Title: Periodic tryptophan protein 2 homolog (Pwp2) in Mus musculus [Q8BU03]

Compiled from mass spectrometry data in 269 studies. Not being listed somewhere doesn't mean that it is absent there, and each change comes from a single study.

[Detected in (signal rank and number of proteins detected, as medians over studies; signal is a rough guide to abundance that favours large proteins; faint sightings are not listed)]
- Hepa 1-6 cells | #260 of 7800 (1 study)
- N9 microglia | #870 of 6300 (1 study)
- activated splenocytes | #800 of 5000 (1 study)
- B16-F10 cells | #1100 of 7400 (1 study)
- muscle satellite cells | #720 of 2700 (1 study)
- hepatoma cells | #1300 of 8600 (1 study)
- NSC-34 cells | #1100 of 6300 (1 study)
- gastruloids | #1000 of 5000 (1 study)
- Neuro-2a cells | #1200 of 6900 (3 studies, 650 to 1800)
- BMA3.1A7 cells | #1100 of 5500 (1 study)
- kidney medullary cells | #1000 of 4200 (1 study)
- ML-1 cells | #1300 of 7000 (1 study)
- activated B cells | #1400 of 7800 (2 studies, 1200 to 1700)
- cortical GFP-negative cells | #1200 of 4700 (1 study)
- Pfa1 cells | #1100 of 4100 (1 study)
- blood progenitor cells | #1600 of 8300 (1 study)
- lymph node T cells | #1400 of 7000 (1 study)
- IMG microglial cells | #1600 of 7700 (2 studies, 1400 to 1700)
- immortalized bone marrow-derived macrophages | #1300 of 5100 (3 studies, 660 to 1700)
- J774A.1 cells | #1400 of 5900 (1 study)
- Th2 cells | #1600 of 7200 (2 studies, 980 to 2200)
- retinal progenitor cells | #1300 of 4700 (1 study)
- CD8+ T cells | #1600 of 6600 (13 studies, middle half 1400 to 1800)
- cytotoxic T cells | #1700 of 6600 (5 studies, 1600 to 2100)
- primary myoblasts | #1500 of 5000 (2 studies, 1200 to 1700)
- pluripotent stem cells | #1700 of 7000 (1 study)
- embryonic stem cells | #1500 of 5000 (23 studies, middle half 1000 to 1700)
- anterior presomitic mesoderm | #1800 of 7500 (1 study)
- LLC cells | #1600 of 5500 (1 study)
- head | #1600 of 5800 (1 study)
- spermatocytes | #1800 of 7000 (1 study)
- mIMCD-3 cells | #1600 of 5100 (2 studies, 1400 to 1700)
- somites | #1900 of 7500 (1 study)
- adipose tissue | #1800 of 6500 (1 study)
- B cells | #1800 of 6000 (3 studies, 1100 to 2900)
- muscle stem cells | #1900 of 6900 (1 study)
- posterior presomitic mesoderm | #2000 of 7400 (1 study)
- T cells | #2000 of 6800 (2 studies, 1900 to 2100)
- activated CD4+ T cells | #1600 of 4600 (2 studies, 1600 to 1700)
- BV-2 cells | #1900 of 6100 (4 studies, 1600 to 2800)
- colon epithelium (Mus musculus with Citrobacter rodentium) | #2000 of 6300 (1 study)
- naive CD8+ T cells | #1700 of 4700 (2 studies, 1300 to 2200)
- embryonic fibroblasts | #2000 of 6400 (19 studies, middle half 1600 to 2500)
- CD4+ T cells | #2200 of 7100 (7 studies, 1300 to 2800)
- Ba/F3 cells | #1800 of 4900 (3 studies, 1600 to 2100)
- blastocyst | #1700 of 4300 (4 studies, 1300 to 3000)
- fibroblasts | #2100 of 6400 (2 studies, 2000 to 2200)
- spleen T cells | #1500 of 3300 (1 study)
- CGR8 cells | #2000 of 6000 (1 study)
- Th17 cells | #1800 of 4600 (2 studies, 1400 to 2100)
- NIH-3T3 cells | #2000 of 5300 (6 studies, 1600 to 3800)
- MEF cells | #2000 of 5100 (1 study)
- MH22a cells | #2200 of 6300 (1 study)
- spermatogonia | #2100 of 5900 (2 studies, 2100 to 2200)
- RAW264.7 cells | #2000 of 5300 (3 studies, 1800 to 2600)
- T-cell blasts | #1800 of 4100 (1 study)
- Hoxb8-FL cells | #1400 of 2600 (1 study)
- cancer-associated fibroblasts | #2100 of 5500 (1 study)
- Pfa1 embryonic fibroblasts | #1200 of 1900 (1 study)
- B16 cells | #2100 of 5600 (1 study)
- preCFU-E bone marrow progenitors | #1900 of 4400 (1 study)
- embryo | #2200 of 5400 (2 studies, 1400 to 3000)
- naive CD4+ T cells | #1900 of 3800 (3 studies, 1600 to 2000)
- Y1 cells | #1800 of 3400 (1 study)
- spleen B cells | #2300 of 5900 (2 studies, 1900 to 2700)
- colon epithelial cells | #2400 of 5800 (4 studies, 1600 to 3500)
- AML cells | #2400 of 5600 (1 study)
- neocortex | #2300 of 5100 (1 study)
- AML12 cells | #2500 of 5800 (2 studies, 2200 to 2800)
- osteoclasts | #2000 of 3400 (1 study)
- mammary tumor cells | #1700 of 2700 (1 study)
- colon (Mus musculus with Citrobacter rodentium) | #2300 of 4700 (1 study)
- LM3 cells | #2600 of 5800 (1 study)
- CLU177 cells | #2200 of 4100 (1 study)
- embryo head | #2900 of 7400 (1 study)
- lung fibroblasts | #3000 of 7100 (1 study)
- MutuDC cells | #2900 of 6400 (1 study)
- pancreatic cancer organoids | #2600 of 5100 (1 study)
- hepatocytes | #3000 of 7100 (2 studies, 3000 to 3100)
- spinal cord macrophages | #3300 of 8400 (1 study)
- small cell lung cancer cells | #2800 of 5700 (1 study)
- spleen | #3400 of 8100 (7 studies, 1400 to 4200)
- KPK cells | #2300 of 3700 (1 study)
- marginal zone B cells | #2600 of 4900 (1 study)
- splenic marginal zone B cells | #2600 of 4900 (1 study)
- hematopoietic progenitor cells | #3100 of 6600 (1 study)
- skin fibroblasts | #2800 of 5400 (1 study)
- intestinal organoids | #2800 of 5300 (2 studies, 1900 to 3600)
- E0771 cells | #3000 of 6000 (1 study)
- lineage-negative bone marrow cells | #2400 of 4000 (1 study)
- cortical astrocytes | #3100 of 6500 (1 study)
- immortalized macrophages | #2700 of 4900 (1 study)
- tenocytes | #3100 of 6200 (1 study)
- thymus | #3500 of 7900 (2 studies, 2700 to 4200)
- small intestine epithelium | #2600 of 4200 (2 studies, 2500 to 2600)
- iKras PDAC cells | #2800 of 5100 (1 study)
- spinal cord stem cell cultures | #2800 of 4900 (1 study)
- γδT17 cells | #3100 of 6100 (1 study)
- C2C12 cells | #3100 of 6100 (2 studies, 2800 to 3500)
- primary neurons | #3900 of 9200 (1 study)
- microglia | #3400 of 7200 (4 studies, 1300 to 5500)
- preMegE bone marrow progenitors | #2600 of 4200 (1 study)
- lung adenocarcinoma cells | #3100 of 5500 (1 study)
- bone marrow pro/pre-B cells | #2700 of 4200 (1 study)
- preosteoclasts | #3100 of 5600 (1 study)
- paw skin | #3500 of 6900 (2 studies, 2700 to 4300)
- GT1-7 cells | #2800 of 4200 (1 study)
- pancreatic cancer cells | #3600 of 7100 (1 study)
- MIN6 cells | #4000 of 8300 (1 study)
- neural stem cells | #2800 of 4000 (3 studies, 2100 to 5600)
- Hoxb8 progenitor cells | #3100 of 4800 (1 study)
- colon | #4100 of 8200 (4 studies, 2100 to 6100)
- bEnd.3 cells | #3400 of 5600 (1 study)
- bone marrow monocytes | #3000 of 4200 (1 study)
- forebrain | #4000 of 7600 (1 study)
- pancreatic islets | #3800 of 7000 (2 studies, 2600 to 5100)
- small intestine | #3800 of 6900 (1 study)
- liver | #4000 of 7200 (15 studies, middle half 3300 to 4500)
- kidney tubules | #3800 of 6600 (1 study)
- bone marrow-derived macrophages | #4100 of 7800 (3 studies, 3800 to 4600)
- glomeruli | #4700 of 9700 (1 study)
- round spermatids | #3700 of 6100 (2 studies, 2900 to 4500)
- intestinal epithelial cells | #4100 of 7300 (1 study)
- spinal cord neural stem cells | #3600 of 5400 (1 study)
- podocytes | #4300 of 7400 (1 study)
- pancreas | #4300 of 7400 (2 studies, 4200 to 4400)
- cortical neurons | #4000 of 6500 (4 studies, 3200 to 5500)
- cardiac outflow tract | #4000 of 6200 (1 study)
- ovary | #4300 of 6900 (2 studies, 3900 to 4800)
- kidney glomerulus | #5200 of 8800 (1 study)
- bone marrow inflammatory monocytes | #4600 of 6700 (1 study)
- kidney | #5200 of 8200 (3 studies, 3400 to 6600)
- large intestine | #4900 of 7300 (1 study)
- testis | #5600 of 8400 (3 studies, 3000 to 5800)
- brain | #7200 of 11000 (1 study)

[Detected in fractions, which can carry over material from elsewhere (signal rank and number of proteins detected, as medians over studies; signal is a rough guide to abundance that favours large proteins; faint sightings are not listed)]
- pluripotent stem cells, chromatin | #340 of 5600 (1 study)
- embryonic stem cells, mitotic chromosomes | #270 of 3100 (1 study)
- embryonic stem cells, chromatin | #370 of 3500 (5 studies, 88 to 580)
- embryonic stem cells, nucleus | #660 of 4900 (2 studies, 490 to 840)
- early differentiated embryonic stem cells, chromatin | #630 of 4200 (1 study)
- leptotene/zygotene spermatocytes, chromatin | #430 of 1700 (1 study)
- epiblast stem cells, chromatin | #720 of 4000 (1 study)
- C2C12 cells, nucleus | #1100 of 5800 (1 study)
- embryonic stem cells, nuclear extract | #1000 of 3800 (1 study)
- stem cells, chromatin | #1300 of 4600 (1 study)
- mesothelial cells, membranes | #1700 of 6000 (1 study)

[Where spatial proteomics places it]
- nucleus | liver, RAW264.7 cells
- nucleus, non-chromatin | E14TG2a cells

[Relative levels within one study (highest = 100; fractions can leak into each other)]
- blastocyst 100, morula 71, 8-cell embryo 51, 4-cell embryo 20, down to late 1-cell embryo 9
- BV-2 cells 100, microglia 25, cultured microglia 15
- paw skin 100, dorsal root ganglion 17
- fractions of neural stem cells: nucleus 100, whole 12, cytosol 11
- fractions of 4T1 cells: small extracellular vesicles 100, 2800 g pellet 52, blebbisomes 43, large extracellular vesicles 32

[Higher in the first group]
- 8-cell embryo vs 4-cell embryo [mouse oocytes and preimplantation embryos]: 2.5× (n=3)
- LPS + IL-4 stimulation vs naive [primary B cells from mouse lymph nodes, activated in culture]: 3.6× (n=3)
- activated vs naive [primary B cells from mouse lymph nodes]: 2× (n=3)
- LPS and IL-4 (24 h) vs naive [CD19+ B cells sorted from lymph nodes of adult C57BL/6 mice]: 2.4× (n=3)
- TLR9 ligand added vs none, in wild-type B cells stimulated with anti-IgM and anti-CD40 [splenic CD23+ B cells from mice, purified and stimulated in vitro]: 1.5× (n=4)
- TLR9 ligand added vs none, in Rock1 knockout B cells stimulated with anti-IgM and anti-CD40 [splenic CD23+ B cells from mice, purified and stimulated in vitro]: 1.4× (n=4)
- anti-CD40 + IL-4 (40 h) vs naive [B cells purified from lymph nodes of adult C57BL/6 mice]: 2.2× (n=3)
- anti-IgM (40 h) vs naive [B cells purified from lymph nodes of adult C57BL/6 mice]: 2.3× (n=3)
- anti-IgM + anti-CD40 (40 h) vs naive [B cells purified from lymph nodes of adult C57BL/6 mice]: 2.7× (n=3)
- anti-IgM + anti-CD40 + IL-4 (40 h) vs naive [B cells purified from lymph nodes of adult C57BL/6 mice]: 2.6× (n=3)
- anti-IgM + IL-4 (40 h) vs naive [B cells purified from lymph nodes of adult C57BL/6 mice]: 2.2× (n=3)
- blastocyst vs full-grown oocyte [blastocysts from C57BL/6J female x PWK/PhJ male mice, cultured in vitro from 8-cell embryos vs full-grown oocytes of C57BL/6J female mice]: quantified only in Blastocyst (n=2)
- leukemia with heterozygous mutant IL7R vs control pro/pre-B cells [sorted CD45-intermediate B220-intermediate IgM-negative pro- and pre-B cell precursors from bone marrow of mice]: 2× (n=3)
- leukemia with homozygous mutant IL7R vs control pro/pre-B cells [sorted CD45-intermediate B220-intermediate IgM-negative pro- and pre-B cell precursors from bone marrow of mice]: 2.4× (n=3)
- CD3/CD28 activation for 24 h vs non-stimulated, empty vector [primary CD4+ T cells from mice transduced with an empty vector]: 1.6× (n=4)
- CD3/CD28 activation for 48 h vs non-stimulated, empty vector [primary CD4+ T cells from mice transduced with an empty vector]: 1.6× (n=4)
- CD3/CD28 stimulation for 48 h vs not stimulated, Foxk1 knockout [CD8+ T cells from wild-type mice]: 1.8× (n=4)
- wild-type C. rodentium-attached cells (6 dpi) vs uninfected [EpCAM+ colonic epithelial cells sorted from distal colon of C57BL/6 mice]: 1.8× (n=3)
- CRM12 C. rodentium-attached cells (6 dpi) vs uninfected [EpCAM+ colonic epithelial cells sorted from distal colon of C57BL/6 mice]: 2.1× (n=3)
- CYLD-deficient vs wild-type, day 3 of reprogramming [mouse embryonic fibroblasts and early iPSC colonies during reprogramming with Yamanaka factors]: 1.7× (n=3)
- CYLD-deficient vs wild-type, day 4 of reprogramming [mouse embryonic fibroblasts and early iPSC colonies during reprogramming with Yamanaka factors]: 1.9× (n=3)
- day 3 vs day 0 of reprogramming, CYLD-deficient [mouse embryonic fibroblasts and early iPSC colonies during reprogramming with Yamanaka factors]: 2× (n=3)
- LPS (6 h) vs untreated, in MARCKS knockout cells [immortalized mouse macrophages with CRISPR MARCKS knockout]: 1.5× (n=3)
- high-fat diet-induced obesity vs chow-fed control [inguinal white adipose tissue of adult male C57BL/6J mice]: 1.7× (n=5)
- wild-type Citrobacter rodentium infection vs uninfected [intestinal epithelial cells isolated from the colon of mice]: 2.2× (n=2)
- liver-specific Lonp1 knockout vs wild type [liver of mice]: 2.5× (n=3)
- low arginine vs normal arginine medium, both with DMSO [mouse MBEC4 brain microvascular endothelial cells]: 1.7× (n=3)
- low arginine vs normal arginine medium, both with GCN2iB [mouse MBEC4 brain microvascular endothelial cells]: 1.6× (n=3)
- osmotic stress (sucrose 450 mosm/L, 24 h) vs control medium, both Bpgm knockdown [mouse embryonic fibroblast (MEF) cells]: 1.7× (n=5)
- 24 h activation with anti-CD3/CD28 vs resting, young mice [naive CD4+ T cells purified from spleens of mice]: 2.7× (n=3)
- valinomycin with oleic acid vs valinomycin alone [mouse NIH-3T3 fibroblasts]: 2.8× (n=3)
- siRNA knockdown vs negative control siRNA [cultured NG2-positive pericytes from mouse skin]: 1.9× (n=3)
- round spermatids vs late diplotene spermatocytes [sorted male germ cells from mouse testis]: 2.1× (n=3)

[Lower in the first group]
- Myc knockout vs control [splenic follicular B cells from mice, sorted and activated in culture with anti-IgM and IL-4 for 24 h]: 1.7× (n=3)
- Compound 27 Elovl1 inhibitor (7 days) vs vehicle [membrane fraction of bone marrow cells from INR leukemic mice co-cultured with bone marrow endothelial cells]: 2.1× (n=3)
- 4 weeks vs 1 week of age [brain of C57BL/6J mice]: 1.9× (n=9)
- C. rodentium-attached vs non-attached cells, wild-type infection at 6 dpi [EpCAM+ colonic epithelial cells sorted from distal colon of C57BL/6 mice]: 2× (n=3)
- 2i + LIF medium vs serum + LIF medium [chromatin purified by SPACE from 46C mouse embryonic stem cells]: 1.8× (n=2)
- 50 nM rapamycin (40 h) vs DMSO in Elp3 knockout cells [mouse EPP2 pancreatic cancer cells with doxycycline-induced Cas9]: 1.5× (n=5)
- medium from Atg7 knockout adipocytes vs medium from wild type adipocytes, both on high-fat diet [medium conditioned for 24 h by gonadal white adipose tissue adipocytes from high-fat-diet-fed mice]: 2.2× (n=4)
- day 4 neutrophils vs day 0 progenitors, control cells [neutrophils differentiated from mouse Hoxb8 cells for 4 days vs mouse Hoxb8 cell-derived progenitors, before differentiation]: 3.1× (n=3)
- treated vs untreated [ileum of mice]: 1.5× (n=8)
- transfected Kdo2-lipid A (1 ng/mL, 24 h) vs untreated [immortalized bone-marrow-derived macrophages from mice]: 1.9× (n=3)
- differentiated enterocyte-like state (Wnt inhibition with IWP-2) vs crypt-like state (Wnt stimulation with CHIR99021) [mini-gut organoids grown from mouse Lgr5+ intestinal stem cells in Matrigel]: 3.1× (n=3)
- differentiated (Wnt inhibition, IWP-2) vs crypt-like (Wnt stimulation, CHIR99021) [mini-gut organoids grown in Matrigel from mouse Lgr5+ intestinal stem cells]: 3.3× (n=3)
- 450 mOsm/l medium vs 350 mOsm/l control, both at 37 °C [quiescent primary lung fibroblasts from mice, grown to confluence in culture]: 1.3× (n=2)
- Neisseria OMVs (50 µg/mL, 24 h) vs PBS [mouse macrophages in culture]: 1.6× (n=3)
- ERK inhibitor (24 h) vs DMSO [primary myoblasts isolated from mouse gastrocnemius muscle and expanded in culture]: 2× (n=3)
- early diplotene vs late pachytene spermatocytes [sorted male germ cells from mouse testis]: 1.6× (n=3)

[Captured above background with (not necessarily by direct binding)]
- flow-sorted mitotic chromosomes vs mitotic lysate pellet [mitotic lysate pellet of metaphase-arrested mouse E14Tg2a embryonic stem cells]: 5.4× (n=3)
- EU-labelled vs no-EU control, 0 h of NANOG degradation [EU-RNA click-chemistry pull-downs from mouse embryonic stem cells]: quantified only in EU 0 h (n=3)
- EU-labelled vs no-EU control, 2 h of NANOG degradation [EU-RNA click-chemistry pull-downs from mouse embryonic stem cells]: quantified only in EU 2 h (n=3)
- EU-labelled vs no-EU control, 6 h of NANOG degradation [EU-RNA click-chemistry pull-downs from mouse embryonic stem cells]: quantified only in EU 6 h (n=3)
- HRP-coated E. coli phagosome labeling vs unlabeled E. coli control [phagosome lumen proximity-labeling pull-downs from immortalized mouse bone marrow-derived macrophages]: quantified only in HRP E. coli (n=3)

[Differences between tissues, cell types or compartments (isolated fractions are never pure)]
- brain capillary fraction vs whole brain lysate [Mus musculus]: 3× higher (n=4)
- villi vs crypts, both pair-fed [Mus musculus]: 1.8× lower (n=7)
- pericentric heterochromatin vs whole nuclei, liver [Mus musculus liver]: 22× higher (n=3)
- nucleus vs whole cell input [mouse neural stem cells]: 8.3× higher (n=4)
- nucleus vs cytosol [mouse neural stem cells]: 8.3× higher (n=4)
- preCFU-E vs preMegE, both wild type [Mus musculus]: 1.9× higher (n=3)
- TIS vs parental cell lysate [Mus musculus T-cell blasts]: 6.1× lower (n=3)
- exosomes vs parental cell lysate [Mus musculus T-cell blasts]: 2.6× higher (n=3)
- exosomes vs parental cell lysate [Mus musculus T-cell blasts]: 1.5× lower (n=3)

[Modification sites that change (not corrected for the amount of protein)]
- S895 phosphorylation (Q8BU03): chronic insulin vs untreated, both insulin-stimulated [mouse 3T3-L1 adipocytes differentiated in culture]: 2.5× lower (n=4)
- S902 phosphorylation (Q8BU03): dexamethasone vs untreated, both unstimulated [mouse 3T3-L1 adipocytes differentiated in culture]: 4.1× lower (n=4)
- S902 phosphorylation (Q8BU03): JAK2 V617F vs wild-type JAK2, both untreated [mouse Ba/F3 pro-B cells expressing JAK2]: 1.6× lower (n=4)
- S902 phosphorylation (Q8BU03): EPO vs untreated, wild-type JAK2 [mouse Ba/F3 pro-B cells expressing JAK2]: 1.6× lower (n=4)